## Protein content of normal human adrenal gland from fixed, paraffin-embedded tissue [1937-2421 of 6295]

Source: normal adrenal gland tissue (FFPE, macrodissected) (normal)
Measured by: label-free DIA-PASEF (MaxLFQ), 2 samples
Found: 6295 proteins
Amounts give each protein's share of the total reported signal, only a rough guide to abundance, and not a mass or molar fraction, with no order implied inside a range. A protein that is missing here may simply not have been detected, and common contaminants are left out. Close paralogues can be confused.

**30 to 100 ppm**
gene	accession
AADAC	P22760
AAK1	Q2M2I8
ABCD1	P33897
ABCE1	P61221
ABHD11	Q8NFV4
ABHD12	Q8N2K0
ABHD5	Q8WTS1
ABI1	Q8IZP0
ABTB3	A6QL63
ACAD9	Q9H845
ACAT2	Q9BWD1
ACIN1	Q9UKV3
ACYP1	P07311
ADD3	Q9UEY8
ADPRS	Q9NX46
AGA	P20933
AGPAT5	Q9NUQ2
AGT	P01019
AKR7A3	O95154
ALDH3B1	P43353
ALG1	Q9BT22
ALG2	Q9H553
AMBP	P02760
ANG	P03950
ANK1	P16157
ANXA11	P50995
API5	Q9BZZ5
APOH	P02749
APOL1	O14791
APOOL	Q6UXV4
APPL1	Q9UKG1
ARF5	P84085
ARFGEF2	Q9Y6D5
ARFIP1	P53367
ARHGAP36	Q6ZRI8
ARL3	P36405
ARL8B	Q9NVJ2
ARMCX1	Q9P291
ARMCX3	Q9UH62
ARPC1B	O15143
ATG3	Q9NT62
ATP13A1	Q9HD20
ATP9B	O43861
ATPAF1	Q5TC12
BAG2	O95816
BAG3	O95817
BANF1	O75531
BCKDHB	P21953
BCKDK	O14874
BCLAF1	Q9NYF8
BMI1	P35226
BSG	P35613
BTN3A3	O00478
C4BPA	P04003
C5	P01031
C7	P10643
C8A	P07357
CAB39L	Q9H9S4
CACYBP	Q9HB71
CAD	P27708
CAPN5	O15484
CCDC22	O60826
CCDC6	Q16204
CCDC93	Q567U6
CD46	P15529
CD59	P13987
CDC37	Q16543
CDC42BPB	Q9Y5S2
CDC42EP1	Q00587
CDC5L	Q99459
CDK5	Q00535
CDK5RAP3	Q96JB5
CDS2	O95674
CEP85L	Q5SZL2
CES2	O00748
CFAP57	Q96MR6
CFL2	Q9Y281
CHP1	Q99653
CISD3	P0C7P0
CKAP5	Q14008
CLIC2	O15247
CLIP1	P30622
CLPB	Q9H078
CLPX	O76031
COG1	Q8WTW3
COL16A1	Q07092
COPE	O14579
COPS7A	Q9UBW8
COQ7	Q99807
COQ9	O75208
COX20	Q5RI15
COX7B	P24311
COX7C	P15954
CPQ	Q9Y646
CREBBP	Q92793
CRYL1	Q9Y2S2
CSDC2	Q9Y534
CTSF	Q9UBX1
CUL4A	Q13619
CXCR4	P61073
CYGB	Q8WWM9
CYP20A1	Q6UW02
DAG1	Q14118
DAZAP1	Q96EP5
DBI	P07108
DCAF1	Q9Y4B6
DCAF8	Q5TAQ9
DCPS	Q96C86
DDB2	Q92466
DDR2	Q16832
DDRGK1	Q96HY6
DDX19A	Q9NUU7
DDX21	Q9NR30
DDX23	Q9BUQ8
DDX60	Q8IY21
DEPTOR	Q8TB45
DHRS1	Q96LJ7
DHX30	Q7L2E3
DMD	P11532
DNAJA2	O60884
DNAJC13	O75165
DNAJC19	Q96DA6
DNM1L	O00429
DRG2	P55039
DSP	P15924
DYNC1LI1	Q9Y6G9
ECHDC3	Q96DC8
EEA1	Q15075
EEF1E1	O43324
EFL1	Q7Z2Z2
EGFL7	Q9UHF1
EGFR	P00533
EHD3	Q9NZN3
EIF2B1	Q14232
EIF2B2	P49770
EIF2B4	Q9UI10
EIF2S2	P20042
EIF3D	O15371
EIF3H	O15372
EIF3I	Q13347
EIF3J	O75822
EIF3M	Q7L2H7
EIF5B	O60841
ELMO1	Q92556
ELMO2	Q96JJ3
ELOC	Q15369
ELP3	Q9H9T3
EMC1	Q8N766
EMC2	Q15006
EMC3	Q9P0I2
ENAH	Q8N8S7
ENDOG	Q14249
ENPP1	P22413
EPB41	P11171
EPHB4	P54760
EPS15L1	Q9UBC2
EXOC1	Q9NV70
EXOC6B	Q9Y2D4
EXOC7	Q9UPT5
FAHD1	Q6P587
FAM98A	Q8NCA5
FBN2	P35556
FKBP10	Q96AY3
FMNL3	Q8IVF7
FTCD	O95954
FXR1	P51114
GALK1	P51570
GART	P22102
GASK1B	Q6UWH4
GATD1	Q8NB37
GBP1	P32455
GCLC	P48506
GEMIN5	Q8TEQ6
GGA1	Q9UJY5
GIGYF2	Q6Y7W6
GIMAP4	Q9NUV9
GIT2	Q14161
GLG1	Q92896
GLRX	P35754
GLUL	P15104
GM2A	P17900
GMPPA	Q96IJ6
GNB1	P62873
GNL1	P36915
GNPDA2	Q8TDQ7
GOPC	Q9HD26
GOSR1	O95249
GRSF1	Q12849
GSTT2/GSTT2B	P0CG29
GTF2F2	P13984
GTPBP1	O00178
GTPBP4	Q9BZE4
GULP1	Q9UBP9
H2BC12L	P57053
HCFC1	P51610
HDDC3	Q8N4P3
HIP1	O00291
HLA-B	P01889
HLA-DRA	P01903
HOOK3	Q86VS8
HPCAL1	P37235
HS2ST1	Q7LGA3
HSPA4L	O95757
HSPA6	P17066
HSPH1	Q92598
HYI	Q5T013
IDUA	P35475
IGFALS	P35858
IGHD	P01880
IGHV3-23/IGHV3-30/IGHV3-30-5	P01764
IGHV3-38-3	P0DTE1
IGLC3	P0DOY3
IGSF10	Q6WRI0
IKBKB	O14920
IMPA1	P29218
INSR	P06213
IPO5	O00410
IPO9	Q96P70
IQSEC1	Q6DN90
ISCA2	Q86U28
ISCU	Q9H1K1
IST1	P53990
ITGA3	P26006
ITPR2	Q14571
JCAD	Q9P266
KBTBD11	O94819
KDM2B	Q8NHM5
KIF13B	Q9NQT8
L2HGDH	Q9H9P8
LBP	P18428
LCLAT1	Q6UWP7
LDLR	P01130
LETMD1	Q6P1Q0
LHPP	Q9H008
LMF1	Q96S06
LPCAT3	Q6P1A2
LPGAT1	Q92604
LTBP1	Q14766
LYRM4	Q9HD34
LYRM9	A8MSI8
MAGEE1	Q9HCI5
MAP2K4	P45985
MAPK1	P28482
MAPKAPK2	P49137
MCAM	P43121
MCAT	Q8IVS2
MECR	Q9BV79
MESD	Q14696
MFF	Q9GZY8
MFN2	O95140
MGP	P08493
MGST2	Q99735
MIA2	Q96PC5
MIPEP	Q99797
MMGT1	Q8N4V1
MMS19	Q96T76
MOB4	Q9Y3A3
MOCOS	Q96EN8
MOXD1	Q6UVY6
MPC1	Q9Y5U8
MRE11	P49959
MROH1	Q8NDA8
MRPL11	Q9Y3B7
MRPL12	P52815
MRPL14	Q6P1L8
MRPL16	Q9NX20
MRPL19	P49406
MRPL3	P09001
MRPS12	O15235
MRPS26	Q9BYN8
MRPS5	P82675
MSRA	Q9UJ68
MTMR6	Q9Y217
MYO18A	Q92614
MYO7A	Q13402
NAA15	Q9BXJ9
NADSYN1	Q6IA69
NAP1L4	Q99733
NAPG	Q99747
NAPRT	Q6XQN6
NCKAP1	Q9Y2A7
NDRG4	Q9ULP0
NDUFA10	O95299
NDUFA5	Q16718
NDUFAF2	Q8N183
NDUFB9	Q9Y6M9
NDUFS4	O43181
NEBL	O76041
NEFH	P12036
NEFM	P07197
NES	P48681
NEXN	Q0ZGT2
NHERF1	O14745
NINL	Q9Y2I6
NOP2	P46087
NPLOC4	Q8TAT6
NPM2	Q86SE8
NT5DC3	Q86UY8
NUBPL	Q8TB37
NUDT19	A8MXV4
ODAD3	A5D8V7
ODR4	Q5SWX8
OLFML3	Q9NRN5
OSTF1	Q92882
OXA1L	Q15070
P0DOX2	P0DOX2
P0DOX7	P0DOX7
PABPC4	Q13310
PARL	Q9H300
PCBD1	P61457
PCSK1N	Q9UHG2
PDE4DIP	Q5VU43
PDHX	O00330
PDPR	Q8NCN5
PELO	Q9BRX2
PFAS	O15067
PFDN6	O15212
PFKFB2	O60825
PHKB	Q93100
PHYH	O14832
PICK1	Q9NRD5
PIGK	Q92643
PIR	O00625
PITHD1	Q9GZP4
PITPNB	P48739
PITPNM1	O00562
PLOD3	O60568
PLSCR3	Q9NRY6
PLSCR4	Q9NRQ2
PML	P29590
PNN	Q9H307
PODXL	O00592
POLR2A	P24928
POSTN	Q15063
PPA2	Q9H2U2
PPP1R14A	Q96A00
PPP2R2A	P63151
PPP2R5D	Q14738
PRDM10	Q9NQV6
PREB	Q9HCU5
PRKG1	Q13976
PRR14	Q9BWN1
PSMC6	P62333
PSMD13	Q9UNM6
PSMD14	O00487
PSMG3	Q9BT73
PTGR2	Q8N8N7
PTK2	Q05397
PTPRA	P18433
PTRH2	Q9Y3E5
PUM1	Q14671
RAB13	P51153
RAB18	Q9NP72
RAB31	Q13636
RAB33B	Q9H082
RAB34	Q9BZG1
RAB3GAP1	Q15042
RAD23A	P54725
RAE1	P78406
RALA	P11233
RARRES2	Q99969
RARS2	Q5T160
RBM12	Q9NTZ6
RBM3	P98179
RBM4	Q9BWF3
RCC2	Q9P258
RFT1	Q96AA3
RFTN1	Q14699
RHEB	Q15382
RHOT2	Q8IXI1
RMDN1	Q96DB5
RNF170	Q96K19
ROMO1	P60602
RPL37A	P61513
RPS21	P63220
RRP9	O43818
RSL1D1	O76021
RUFY1	Q96T51
RYR1	P21817
S100A10	P60903
SAA4	P35542
SAFB	Q15424
SART3	Q15020
SAT2	Q96F10
SBNO2	Q9Y2G9
SCYL1	Q96KG9
SEC11A	P67812
SEC13	P55735
SEC16A	O15027
SEC63	Q9UGP8
SERPINA4	P29622
SGPL1	O95470
SH3BGRL3	Q9H299
SH3GL1	Q99961
SHMT2	P34897
SHPK	Q9UHJ6
SIRT5	Q9NXA8
SKIC8	Q9GZS3
SLFN5	Q08AF3
SLIT3	O75094
SMAP2	Q8WU79
SMARCD2	Q92925
SMIM20	Q8N5G0
SNRNP40	Q96DI7
SNRPD2	P62316
SNW1	Q13573
SNX4	O95219
SORBS3	O60504
SPOCK3	Q9BQ16
SPTB	P11277
SPTBN2	O15020
SPTLC1	O15269
SQOR	Q9Y6N5
SQSTM1	Q13501
SRC	P12931
SRI	P30626
SRM	P19623
SRP54	P61011
SRP9	P49458
SRSF3	P84103
SSB	P05455
SSR3	Q9UNL2
STAB1	Q9NY15
STIM1	Q13586
STRN4	Q9NRL3
STXBP1	P61764
SUGP2	Q8IX01
SUMO2	P61956
SUPT16H	Q9Y5B9
SYMPK	Q92797
SYPL1	Q16563
SZT2	Q5T011
TACO1	Q9BSH4
TAP2	Q03519
TAPT1	Q6NXT6
TAX1BP3	O14907
TBC1D17	Q9HA65
TBCB	Q99426
TBCE	Q15813
TCF25	Q9BQ70
TCOF1	Q13428
THEM6	Q8WUY1
THOC6	Q86W42
THY1	P04216
TJP1	Q07157
TJP3	O95049
TM9SF2	Q99805
TM9SF3	Q9HD45
TMED8	Q6PL24
TMX2	Q9Y320
TNPO3	Q9Y5L0
TOMM40	O96008
TOMM70	O94826
TOP1	P11387
TOR1A	O14656
TP53I3	Q53FA7
TRAPPC1	Q9Y5R8
TRAPPC11	Q7Z392
TRIP12	Q14669
TRUB1	Q8WWH5
TSFM	P43897
TWF2	Q6IBS0
TXLNA	P40222
U2AF2	P26368
U2SURP	O15042
UBL4A	P11441
UBQLN1	Q9UMX0
UGDH	O60701
UNC45A	Q9H3U1
UNG	P13051
UQCC1	Q9NVA1
UQCR10	Q9UDW1
UQCRH	P07919
VPS11	Q9H270
VPS16	Q9H269
VPS26B	Q4G0F5
VWA5A	O00534
WASHC4	Q2M389
WDR37	Q9Y2I8
WDR91	A4D1P6
WWOX	Q9NZC7
XAB2	Q9HCS7
XPNPEP1	Q9NQW7
XPNPEP3	Q9NQH7
ZNF845	Q96IR2